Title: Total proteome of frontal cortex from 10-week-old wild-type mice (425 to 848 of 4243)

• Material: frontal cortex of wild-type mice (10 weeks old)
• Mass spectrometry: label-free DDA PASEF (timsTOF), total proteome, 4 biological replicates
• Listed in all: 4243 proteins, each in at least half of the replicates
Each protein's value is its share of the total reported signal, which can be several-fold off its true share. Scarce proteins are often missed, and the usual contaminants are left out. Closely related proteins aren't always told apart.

rank	gene	description	share (%)
425	Sdhb	Succinate dehydrogenase [ubiquinone] iron-sulfur subunit, mitochondrial	0.043
426	Nap1l1	Nucleosome assembly protein 1-like 1	0.043
427	Cd47	Leukocyte surface antigen CD47	0.043
428	Cct2	T-complex protein 1 subunit beta	0.043
429	Pcmt1	Protein-L-isoaspartate(D-aspartate) O-methyltransferase	0.043
430	Gucy1b1	Guanylate cyclase soluble subunit beta-1	0.043
431	Efhd2	EF-hand domain-containing protein D2	0.043
432	Kif1a	Kinesin-like protein KIF1A	0.043
433	Ptgr3	Prostaglandin reductase-3	0.043
434	Sik3	Serine/threonine-protein kinase SIK3	0.042
435	Sv2b	Synaptic vesicle glycoprotein 2B	0.042
436	Ndufb7	NADH dehydrogenase [ubiquinone] 1 beta subcomplex subunit 7	0.042
437	Atp4a	Potassium-transporting ATPase alpha chain 1	0.042
438	Prdx3	Thioredoxin-dependent peroxide reductase, mitochondrial	0.042
439	Ap2a2	AP-2 complex subunit alpha-2	0.042
440	Chchd3	MICOS complex subunit Mic19	0.042
441	Ndufs4	NADH dehydrogenase [ubiquinone] iron-sulfur protein 4, mitochondrial	0.041
442	Hip1r	Huntingtin-interacting protein 1-related protein	0.041
443	Cpne5	Copine-5	0.041
444	Phgdh	D-3-phosphoglycerate dehydrogenase	0.041
445	Rtcb	RNA-splicing ligase RtcB homolog	0.041
446	Ndufb8	NADH dehydrogenase [ubiquinone] 1 beta subcomplex subunit 8, mitochondrial	0.041
447	Vamp1	Vesicle-associated membrane protein 1	0.041
448	Etfb	Electron transfer flavoprotein subunit beta	0.041
449	Rph3a	Rabphilin-3A	0.041
450	Bag6	Large proline-rich protein BAG6	0.041
451	Psat1	Phosphoserine aminotransferase	0.04
452	Phldb1	Pleckstrin homology-like domain family B member 1	0.04
453	Myl6b	Myosin light chain 6B	0.04
454	Pfkp	ATP-dependent 6-phosphofructokinase, platelet type	0.04
455	Lasp1	LIM and SH3 domain protein 1	0.04
456	Actn4	Alpha-actinin-4	0.04
457	Pitpna	Phosphatidylinositol transfer protein alpha isoform	0.04
458	Cadps	Calcium-dependent secretion activator 1	0.039
459	Srsf3	Serine/arginine-rich splicing factor 3	0.039
460	Sfxn5	Sideroflexin-5	0.039
461	Dlg2	Disks large homolog 2	0.039
462	Vapb	Vesicle-associated membrane protein-associated protein B	0.039
463	Alcam	CD166 antigen	0.039
464	Ncdn	Neurochondrin	0.039
465	Dnm1l	Dynamin-1-like protein	0.039
466	Prepl	Prolyl endopeptidase-like	0.039
467	Ndufa13	NADH dehydrogenase [ubiquinone] 1 alpha subcomplex subunit 13	0.039
468	Otub1	Ubiquitin thioesterase OTUB1	0.039
469	Cep170b	Centrosomal protein of 170 kDa protein B	0.038
470	Oxr1	Oxidation resistance protein 1	0.038
471	Magi1	Membrane-associated guanylate kinase, WW and PDZ domain-containing protein 1	0.038
472	Ktn1	Kinectin	0.038
473	Ywhaq	14-3-3 protein theta	0.038
474	Taldo1	Transaldolase	0.038
475	Map2k1	Dual specificity mitogen-activated protein kinase kinase 1	0.038
476	Ndufb9	NADH dehydrogenase [ubiquinone] 1 beta subcomplex subunit 9	0.038
477	Agap1	Arf-GAP with GTPase, ANK repeat and PH domain-containing protein 1	0.038
478	Sacm1l	Phosphatidylinositol-3-phosphatase SAC1	0.038
479	Ctnna2	Catenin alpha-2	0.038
480	Hepacam	Hepatic and glial cell adhesion molecule	0.037
481	Cct6a	T-complex protein 1 subunit zeta	0.037
482	Rpl7a	Large ribosomal subunit protein eL8	0.037
483	Palm	Paralemmin-1	0.037
484	Ndufa5	NADH dehydrogenase [ubiquinone] 1 alpha subcomplex subunit 5	0.037
485	Myh9	Myosin-9	0.037
486	Cand1	Cullin-associated NEDD8-dissociated protein 1	0.037
487	Cmpk1	UMP-CMP kinase	0.037
488	Sfxn1	Sideroflexin-1	0.037
489	Tmem65	Transmembrane protein 65	0.037
490	Gdap1	Ganglioside-induced differentiation-associated protein 1	0.037
491	Hsph1	Heat shock protein 105 kDa	0.037
492	Gpm6a	Neuronal membrane glycoprotein M6-a	0.037
493	Pak1	Serine/threonine-protein kinase PAK 1	0.037
494	Pygb	Glycogen phosphorylase, brain form	0.037
495	Wasf1	Actin-binding protein WASF1	0.037
496	Icam5	Intercellular adhesion molecule 5	0.036
497	Elavl1	ELAV-like protein 1	0.036
498	Dbnl	Drebrin-like protein	0.036
499	Cisd1	CDGSH iron-sulfur domain-containing protein 1	0.036
500	Fscn1	Fascin	0.036
501	Map4	Microtubule-associated protein 4	0.036
502	Aldh6a1	Methylmalonate-semialdehyde/malonate-semialdehyde dehydrogenase [acylating], mitochondrial	0.036
503	Fus	RNA-binding protein FUS	0.036
504	Bdh1	D-beta-hydroxybutyrate dehydrogenase, mitochondrial	0.036
505	Nsfl1c	NSFL1 cofactor p47	0.036
506	Slc4a4	Electrogenic sodium bicarbonate cotransporter 1	0.036
507	Plcb1	1-phosphatidylinositol 4,5-bisphosphate phosphodiesterase beta-1	0.036
508	Aifm1	Apoptosis-inducing factor 1, mitochondrial	0.035
509	Septin8	Septin-8	0.035
510	Gnb2	Guanine nucleotide-binding protein G(I)/G(S)/G(T) subunit beta-2	0.035
511	Epn1	Epsin-1	0.035
512	Cct8	T-complex protein 1 subunit theta	0.035
513	Fabp5	Fatty acid-binding protein 5	0.035
514	Cacna2d1	Voltage-dependent calcium channel subunit alpha-2/delta-1	0.035
515	Gde1	Glycerophosphodiester phosphodiesterase 1	0.035
516	Mtx2	Metaxin-2	0.035
517	Aldh2	Aldehyde dehydrogenase, mitochondrial	0.035
518	Prkar1a	cAMP-dependent protein kinase type I-alpha regulatory subunit	0.035
519	Stim1	Stromal interaction molecule 1	0.035
520	Ckap5	Cytoskeleton-associated protein 5	0.035
521	Rac1	Ras-related C3 botulinum toxin substrate 1	0.035
522	Cplx2	Complexin-2	0.035
523	Pdia4	Protein disulfide-isomerase A4	0.034
524	Cct3	T-complex protein 1 subunit gamma	0.034
525	Ppm1a	Protein phosphatase 1A	0.034
526	Ntrk2	BDNF/NT-3 growth factors receptor	0.034
527	Pabpc1	Polyadenylate-binding protein 1	0.034
528	Cst3	Cystatin-C	0.034
529	Hsd17b10	3-hydroxyacyl-CoA dehydrogenase type-2	0.034
530	Strip1	Striatin-interacting protein 1	0.034
531	Kpnb1	Importin subunit beta-1	0.034
532	Pin1	Peptidyl-prolyl cis-trans isomerase NIMA-interacting 1	0.034
533	Mtatp8	ATP synthase F(0) complex subunit 8	0.034
534	Pafah1b2	Platelet-activating factor acetylhydrolase IB subunit alpha2	0.034
535	Psma5	Proteasome subunit alpha type-5	0.034
536	Nherf1	Na(+)/H(+) exchange regulatory cofactor NHE-RF1	0.033
537	Apoo	MICOS complex subunit Mic26	0.033
538	Ankrd13d	Ankyrin repeat domain-containing protein 13D	0.033
539	Scamp5	Secretory carrier-associated membrane protein 5	0.033
540	Vat1	Synaptic vesicle membrane protein VAT-1 homolog	0.033
541	Rims1	Regulating synaptic membrane exocytosis protein 1	0.033
542	Scn1a	Sodium channel protein type 1 subunit alpha	0.033
543	Ndufb5	NADH dehydrogenase [ubiquinone] 1 beta subcomplex subunit 5, mitochondrial	0.033
544	Cyrib	CYFIP-related Rac1 interactor B	0.033
545	Pcca	Propionyl-CoA carboxylase alpha chain, mitochondrial	0.033
546	Hsp90b1	Endoplasmin	0.032
547	Cntn2	Contactin-2	0.032
548	Sh3bgrl3	SH3 domain-binding glutamic acid-rich-like protein 3	0.032
549	Dmtn	Dematin	0.032
550	Srsf1	Serine/arginine-rich splicing factor 1	0.032
551	Ctnnb1	Catenin beta-1	0.032
552	Bsg	Basigin	0.032
553	Ntng2	Netrin-G2	0.032
554	Cct4	T-complex protein 1 subunit delta	0.032
555	Hspa12a	Heat shock 70 kDa protein 12A	0.032
556	Mtfp1	Mitochondrial fission process protein 1	0.032
557	Mecp2	Methyl-CpG-binding protein 2	0.032
558	H1-3	Histone H1.3	0.032
559	Macroh2a1	Core histone macro-H2A.1	0.032
560	Pc	Pyruvate carboxylase, mitochondrial	0.032
561	Tst	Thiosulfate sulfurtransferase	0.032
562	Gria2	Glutamate receptor 2	0.031
563	Ranbp1	Ran-specific GTPase-activating protein	0.031
564	Ndufa12	NADH dehydrogenase [ubiquinone] 1 alpha subcomplex subunit 12	0.031
565	Eef1d	Elongation factor 1-delta	0.031
566	Dynll2	Dynein light chain 2, cytoplasmic	0.031
567	Prpsap2	Phosphoribosyl pyrophosphate synthase-associated protein 2	0.031
568	Clpp	ATP-dependent Clp protease proteolytic subunit, mitochondrial	0.031
569	Myl12b	Myosin regulatory light chain 12B	0.031
570	Tomm22	Mitochondrial import receptor subunit TOM22 homolog	0.031
571	Gja1	Gap junction alpha-1 protein	0.031
572	Rps20	Small ribosomal subunit protein uS10	0.031
573	Vps52	Vacuolar protein sorting-associated protein 52 homolog	0.031
574	Pcbp1	Poly(rC)-binding protein 1	0.031
575	Nme1	Nucleoside diphosphate kinase A	0.031
576	Extl2	Exostosin-like 2	0.031
577	Chmp7	Charged multivesicular body protein 7	0.031
578	Sfpq	Splicing factor, proline- and glutamine-rich	0.031
579	Nipsnap1	Protein NipSnap homolog 1	0.03
580	Ppme1	Protein phosphatase methylesterase 1	0.03
581	Npepps	Puromycin-sensitive aminopeptidase	0.03
582	Syne2	Nesprin-2	0.03
583	Ctsd	Cathepsin D	0.03
584	Rhob	Rho-related GTP-binding protein RhoB	0.03
585	Son	Protein SON	0.03
586	Rida	2-iminobutanoate/2-iminopropanoate deaminase	0.03
587	Mlf2	Myeloid leukemia factor 2	0.03
588	Pygm	Glycogen phosphorylase, muscle form	0.03
589	Cops8	COP9 signalosome complex subunit 8	0.03
590	Pank4	4'-phosphopantetheine phosphatase	0.03
591	Tmod1	Tropomodulin-1	0.03
592	Eef1b	Elongation factor 1-beta	0.029
593	Rps11	Small ribosomal subunit protein uS17	0.029
594	Tom1l2	TOM1-like protein 2	0.029
595	Hnrnpc	Heterogeneous nuclear ribonucleoproteins C1/C2	0.029
596	Pdxp	Chronophin	0.029
597	Cfl2	Cofilin-2	0.029
598	B4galnt4	N-acetyl-beta-glucosaminyl-glycoprotein 4-beta-N-acetylgalactosaminyltransferase 1	0.029
599	Cadm4	Cell adhesion molecule 4	0.029
600	Mtcl3	Microtubule cross-linking factor 3	0.029
601	Aldh1l1	Cytosolic 10-formyltetrahydrofolate dehydrogenase	0.029
602	Eif4a1	Eukaryotic initiation factor 4A-I	0.029
603	Hnrnpm	Heterogeneous nuclear ribonucleoprotein M	0.029
604	St13	Hsc70-interacting protein	0.029
605	Pclo	Protein piccolo	0.029
606	Ddx39b	Spliceosome RNA helicase Ddx39b	0.029
607	Erc2	ERC protein 2	0.029
608	Lmna	Prelamin-A/C	0.029
609	Hsd17b12	Very-long-chain 3-oxoacyl-CoA reductase	0.029
610	Ap2a1	AP-2 complex subunit alpha-1	0.029
611	Mpp2	MAGUK p55 subfamily member 2	0.029
612	Ehd3	EH domain-containing protein 3	0.029
613	Ppp3cb	Serine/threonine-protein phosphatase 2B catalytic subunit beta isoform	0.029
614	Opa1	Dynamin-like GTPase OPA1, mitochondrial	0.029
615	Ddt	D-dopachrome decarboxylase	0.029
616	Pfkl	ATP-dependent 6-phosphofructokinase, liver type	0.029
617	Eif4g3	Eukaryotic translation initiation factor 4 gamma 3	0.029
618	Dynlrb1	Dynein light chain roadblock-type 1	0.029
619	Gnaz	Guanine nucleotide-binding protein G(z) subunit alpha	0.029
620	Rpl23a	Large ribosomal subunit protein uL23	0.029
621	Dusp3	Dual specificity protein phosphatase 3	0.029
622	Psma1	Proteasome subunit alpha type-1	0.029
623	Hnrnpab	Heterogeneous nuclear ribonucleoprotein A/B	0.028
624	Omg	Oligodendrocyte-myelin glycoprotein	0.028
625	Sh3glb2	Endophilin-B2	0.028
626	Akap9	A-kinase anchor protein 9	0.028
627	Ankrd6	Ankyrin repeat domain-containing protein 6	0.028
628	Akap5	A-kinase anchor protein 5	0.028
629	Lrp1	Prolow-density lipoprotein receptor-related protein 1	0.028
630	Ddx5	Probable ATP-dependent RNA helicase DDX5	0.028
631	Cacna1a	Voltage-dependent P/Q-type calcium channel subunit alpha-1A	0.028
632	Arpc5l	Actin-related protein 2/3 complex subunit 5-like protein	0.028
633	Avl9	Late secretory pathway protein AVL9 homolog	0.028
634	Akr1b1	Aldo-keto reductase family 1 member B1	0.028
635	Hmgb1	High mobility group protein B1	0.028
636	Mag	Myelin-associated glycoprotein	0.028
637	Vapa	Vesicle-associated membrane protein-associated protein A	0.028
638	Dazap1	DAZ-associated protein 1	0.028
639	Rab3c	Ras-related protein Rab-3C	0.028
640	Abi1	Abl interactor 1	0.028
641	Stk38l	Serine/threonine-protein kinase 38-like	0.028
642	Hars1	Histidine--tRNA ligase, cytoplasmic	0.027
643	Shank2	SH3 and multiple ankyrin repeat domains protein 2	0.027
644	Dctn1	Dynactin subunit 1	0.027
645	Gprin1	G protein-regulated inducer of neurite outgrowth 1	0.027
646	Etfa	Electron transfer flavoprotein subunit alpha, mitochondrial	0.027
647	Ahcyl1	S-adenosylhomocysteine hydrolase-like protein 1	0.027
648	Rps8	Small ribosomal subunit protein eS8	0.027
649	Actr2	Actin-related protein 2	0.027
650	Idh3g	Isocitrate dehydrogenase [NAD] subunit gamma 1, mitochondrial	0.027
651	Anxa6	Annexin A6	0.027
652	Mtpn	Myotrophin	0.027
653	Cops4	COP9 signalosome complex subunit 4	0.027
654	Rps3	Small ribosomal subunit protein uS3	0.027
655	Slc6a17	Sodium-dependent neutral amino acid transporter SLC6A17	0.027
656	Dync2i2	Cytoplasmic dynein 2 intermediate chain 2	0.027
657	Cndp2	Cytosolic non-specific dipeptidase	0.027
658	Ppp1r7	Protein phosphatase 1 regulatory subunit 7	0.027
659	Arpc3	Actin-related protein 2/3 complex subunit 3	0.027
660	Nap1l4	Nucleosome assembly protein 1-like 4	0.027
661	Cdc42	Cell division control protein 42 homolog	0.026
662	Ahsa1	Activator of 90 kDa heat shock protein ATPase homolog 1	0.026
663	Prkaca	cAMP-dependent protein kinase catalytic subunit alpha	0.026
664	Cttn	Src substrate cortactin	0.026
665	Cdc37	Hsp90 co-chaperone Cdc37	0.026
666	Ncam2	Neural cell adhesion molecule 2	0.026
667	Psma7	Proteasome subunit alpha type-7	0.026
668	Rpl14	Large ribosomal subunit protein eL14	0.026
669	Coro1b	Coronin-1B	0.026
670	Impa1	Inositol monophosphatase 1	0.026
671	Cdh2	Cadherin-2	0.026
672	Madd	MAP kinase-activating death domain protein	0.026
673	Zfr	Zinc finger RNA-binding protein	0.026
674	Dclk1	Serine/threonine-protein kinase DCLK1	0.026
675	Ube2v2	Ubiquitin-conjugating enzyme E2 variant 2	0.026
676	Wars1	Tryptophan--tRNA ligase, cytoplasmic	0.026
677	Dpp6	A-type potassium channel modulatory protein DPP6	0.026
678	C1qbp	Complement component 1 Q subcomponent-binding protein, mitochondrial	0.025
679	Txnl1	Thioredoxin-like protein 1	0.025
680	Rhoa	Transforming protein RhoA	0.025
681	Rala	Ras-related protein Ral-A	0.025
682	Psma6	Proteasome subunit alpha type-6	0.025
683	Acaa2	3-ketoacyl-CoA thiolase, mitochondrial	0.025
684	Gna11	Guanine nucleotide-binding protein subunit alpha-11	0.025
685	Pip5k1c	Phosphatidylinositol 4-phosphate 5-kinase type-1 gamma	0.025
686	Rpl8	Large ribosomal subunit protein uL2	0.025
687	P4hb	Protein disulfide-isomerase	0.025
688	Rps7	Small ribosomal subunit protein eS7	0.025
689	Gpd1l	Glycerol-3-phosphate dehydrogenase 1-like protein	0.025
690	Homer1	Homer protein homolog 1	0.025
691	Rpl5	Large ribosomal subunit protein uL18	0.024
692	Tollip	Toll-interacting protein	0.024
693	Rpl22	Large ribosomal subunit protein eL22	0.024
694	Arpc1a	Actin-related protein 2/3 complex subunit 1A	0.024
695	Glod4	Glyoxalase domain-containing protein 4	0.024
696	Wdr7	WD repeat-containing protein 7	0.024
697	Rps14	Small ribosomal subunit protein uS11	0.024
698	Uchl3	Ubiquitin carboxyl-terminal hydrolase isozyme L3	0.024
699	Cryl1	Lambda-crystallin homolog	0.024
700	Sgip1	SH3-containing GRB2-like protein 3-interacting protein 1	0.024
701	Kctd16	BTB/POZ domain-containing protein KCTD16	0.024
702	Pip4k2b	Phosphatidylinositol 5-phosphate 4-kinase type-2 beta	0.024
703	Arpc2	Actin-related protein 2/3 complex subunit 2	0.024
704	Ndufs8	NADH dehydrogenase [ubiquinone] iron-sulfur protein 8, mitochondrial	0.024
705	Gprin3	G protein-regulated inducer of neurite outgrowth 3	0.024
706	Mthfd1l	Monofunctional C1-tetrahydrofolate synthase, mitochondrial	0.024
707	Psmd4	26S proteasome non-ATPase regulatory subunit 4	0.024
708	Letm1	Mitochondrial proton/calcium exchanger protein	0.024
709	Map7d1	MAP7 domain-containing protein 1	0.024
710	Pde1b	Dual specificity calcium/calmodulin-dependent 3',5'-cyclic nucleotide phosphodiesterase 1B	0.024
711	Rpl6	Large ribosomal subunit protein eL6	0.024
712	Marcks	Myristoylated alanine-rich C-kinase substrate	0.024
713	Rps2	Small ribosomal subunit protein uS5	0.024
714	Slc17a6	Vesicular glutamate transporter 2	0.024
715	Ppp2r2a	Serine/threonine-protein phosphatase 2A 55 kDa regulatory subunit B alpha isoform	0.024
716	Rps18	Small ribosomal subunit protein uS13	0.024
717	Auh	Methylglutaconyl-CoA hydratase, mitochondrial	0.024
718	Cct7	T-complex protein 1 subunit eta	0.024
719	Ap3d1	AP-3 complex subunit delta-1	0.024
720	Nipsnap2	Protein NipSnap homolog 2	0.024
721	Arfgap1	ADP-ribosylation factor GTPase-activating protein 1	0.023
722	Arhgef2	Rho guanine nucleotide exchange factor 2	0.023
723	Lrp1b	Low-density lipoprotein receptor-related protein 1B	0.023
724	Sptlc2	Serine palmitoyltransferase 2	0.023
725	Otud7a	OTU domain-containing protein 7A	0.023
726	Set	Protein SET	0.023
727	Anks1b	Ankyrin repeat and sterile alpha motif domain-containing protein 1B	0.023
728	Aqp4	Aquaporin-4	0.023
729	Obscn	Obscurin	0.023
730	Lancl1	Glutathione S-transferase LANCL1	0.023
731	Atp8a1	Phospholipid-transporting ATPase IA	0.023
732	Ndufb6	NADH dehydrogenase [ubiquinone] 1 beta subcomplex subunit 6	0.023
733	Vta1	Vacuolar protein sorting-associated protein VTA1 homolog	0.023
734	Rab23	Ras-related protein Rab-23	0.023
735	Rab5c	Ras-related protein Rab-5C	0.023
736	Tpm1	Tropomyosin alpha-1 chain	0.023
737	Pcbp2	Poly(rC)-binding protein 2	0.023
738	H1-0	Histone H1.0	0.023
739	Pgm1	Phosphoglucomutase-1	0.023
740	Serpina3k	Serine protease inhibitor A3K	0.023
741	Gdap1l1	Ganglioside-induced differentiation-associated protein 1-like 1	0.023
742	Pdia6	Protein disulfide-isomerase A6	0.023
743	Camk2g	Calcium/calmodulin-dependent protein kinase type II subunit gamma	0.023
744	Rgs7	Regulator of G-protein signaling 7	0.023
745	Rps25	Small ribosomal subunit protein eS25	0.023
746	Slc12a5	Solute carrier family 12 member 5	0.023
747	Cplx1	Complexin-1	0.023
748	Ncan	Neurocan core protein	0.023
749	Rps6ka4	Ribosomal protein S6 kinase alpha-4	0.022
750	Trim2	Tripartite motif-containing protein 2	0.022
751	Psma2	Proteasome subunit alpha type-2	0.022
752	Cdh13	Cadherin-13	0.022
753	Ndufa6	NADH dehydrogenase [ubiquinone] 1 alpha subcomplex subunit 6	0.022
754	Cd200	OX-2 membrane glycoprotein	0.022
755	Nono	Non-POU domain-containing octamer-binding protein	0.022
756	Pip4k2a	Phosphatidylinositol 5-phosphate 4-kinase type-2 alpha	0.022
757	H2bc18	Histone H2B type 2-B	0.022
758	Ndufaf3	NADH dehydrogenase [ubiquinone] 1 alpha subcomplex assembly factor 3	0.022
759	Dlg3	Disks large homolog 3	0.022
760	Ak4	Adenylate kinase 4, mitochondrial	0.022
761	Pafah1b1	Platelet-activating factor acetylhydrolase IB subunit beta	0.022
762	Rpl12	Large ribosomal subunit protein uL11	0.022
763	Csnk2a1	Casein kinase II subunit alpha	0.022
764	Ube2v1	Ubiquitin-conjugating enzyme E2 variant 1	0.022
765	Bcan	Brevican core protein	0.022
766	Slc6a11	Sodium- and chloride-dependent GABA transporter 3	0.022
767	Septin2	Septin-2	0.022
768	Rps19	Small ribosomal subunit protein eS19	0.022
769	Ap1b1	AP-1 complex subunit beta-1	0.022
770	Fabp3	Fatty acid-binding protein, heart	0.022
771	L1cam	Neural cell adhesion molecule L1	0.022
772	Ccdc177	Coiled-coil domain-containing protein 177	0.022
773	Rufy3	Protein RUFY3	0.022
774	Actr1a	Alpha-centractin	0.022
775	Atxn10	Ataxin-10	0.022
776	Map6d1	MAP6 domain-containing protein 1	0.022
777	Farp1	FERM, ARHGEF and pleckstrin domain-containing protein 1	0.022
778	Cttnbp2	Cortactin-binding protein 2	0.022
779	Celf2	CUGBP Elav-like family member 2	0.022
780	Dync1i1	Cytoplasmic dynein 1 intermediate chain 1	0.021
781	Picalm	Phosphatidylinositol-binding clathrin assembly protein	0.021
782	Cyb5b	Cytochrome b5 type B	0.021
783	Cacng8	Voltage-dependent calcium channel gamma-8 subunit	0.021
784	Idh2	Isocitrate dehydrogenase [NADP], mitochondrial	0.021
785	Acyp1	Acylphosphatase-1	0.021
786	Ndufv1	NADH dehydrogenase [ubiquinone] flavoprotein 1, mitochondrial	0.021
787	Lmnb2	Lamin-B2	0.021
788	Rps3a	Small ribosomal subunit protein eS1	0.021
789	Stx7	Syntaxin-7	0.021
790	Clu	Clusterin	0.021
791	Ppp1cb	Serine/threonine-protein phosphatase PP1-beta catalytic subunit	0.021
792	Isca1	Iron-sulfur cluster assembly 1 homolog, mitochondrial	0.021
793	Prkar2a	cAMP-dependent protein kinase type II-alpha regulatory subunit	0.021
794	Acly	ATP-citrate synthase	0.021
795	Khdrbs1	KH domain-containing, RNA-binding, signal transduction-associated protein 1	0.021
796	Rhog	Rho-related GTP-binding protein RhoG	0.021
797	Lancl2	LanC-like protein 2	0.021
798	Map1lc3a	Microtubule-associated protein 1 light chain 3 alpha	0.021
799	Cspg4	Chondroitin sulfate proteoglycan 4	0.021
800	Tpr	Nucleoprotein TPR	0.021
801	Fasn	Fatty acid synthase	0.021
802	Rpl27	Large ribosomal subunit protein eL27	0.021
803	Eci1	Enoyl-CoA delta isomerase 1, mitochondrial	0.021
804	Lxn	Latexin	0.021
805	Erp29	Endoplasmic reticulum resident protein 29	0.021
806	Kif5b	Kinesin-1 heavy chain	0.021
807	Npm1	Nucleophosmin	0.021
808	H1-2	Histone H1.2	0.021
809	Ugp2	UTP--glucose-1-phosphate uridylyltransferase	0.021
810	Ndufb3	NADH dehydrogenase [ubiquinone] 1 beta subcomplex subunit 3	0.02
811	Caskin1	Caskin-1	0.02
812	Gclm	Glutamate--cysteine ligase regulatory subunit	0.02
813	Abi2	Abl interactor 2	0.02
814	Dnpep	Aspartyl aminopeptidase	0.02
815	Srsf2	Serine/arginine-rich splicing factor 2	0.02
816	Acsbg1	Long-chain-fatty-acid--CoA ligase ACSBG1	0.02
817	Cspg5	Chondroitin sulfate proteoglycan 5	0.02
818	Phyhip	Phytanoyl-CoA hydroxylase-interacting protein	0.02
819	Abhd12	Lysophosphatidylserine lipase ABHD12	0.02
820	Ube2l3	Ubiquitin-conjugating enzyme E2 L3	0.02
821	Hadha	Trifunctional enzyme subunit alpha, mitochondrial	0.02
822	Git1	ARF GTPase-activating protein GIT1	0.02
823	Actr1b	Beta-centractin	0.02
824	Ermn	Ermin	0.02
825	Cpne6	Copine-6	0.02
826	Pgrmc1	Membrane-associated progesterone receptor component 1	0.02
827	Btf3	Transcription factor BTF3	0.02
828	Psmc3	26S proteasome regulatory subunit 6A	0.02
829	Rps10	Small ribosomal subunit protein eS10	0.02
830	Slc12a2	Solute carrier family 12 member 2	0.02
831	Khsrp	Far upstream element-binding protein 2	0.02
832	Spr	Sepiapterin reductase	0.02
833	Bpnt1	3'(2'),5'-bisphosphate nucleotidase 1	0.02
834	Psip1	PC4 and SFRS1-interacting protein	0.02
835	Aldh1a1	Aldehyde dehydrogenase 1A1	0.02
836	Rps5	Small ribosomal subunit protein uS7	0.02
837	Wnk2	Serine/threonine-protein kinase WNK2	0.02
838	Adam23	Disintegrin and metalloproteinase domain-containing protein 23	0.02
839	Hdhd2	Haloacid dehalogenase-like hydrolase domain-containing protein 2	0.02
840	Slc32a1	Vesicular inhibitory amino acid transporter	0.02
841	Nt5c	5'(3')-deoxyribonucleotidase, cytosolic type	0.02
842	Cadm1	Cell adhesion molecule 1	0.02
843	Strap	Serine-threonine kinase receptor-associated protein	0.02
844	Txnrd1	Thioredoxin reductase 1, cytoplasmic	0.02
845	Rpl21	Large ribosomal subunit protein eL21	0.02
846	Fahd2a	Oxaloacetate tautomerase Fahd2a, mitochondrial	0.02
847	Rpl24	Large ribosomal subunit protein eL24	0.02
848	Dnajc6	Auxilin	0.02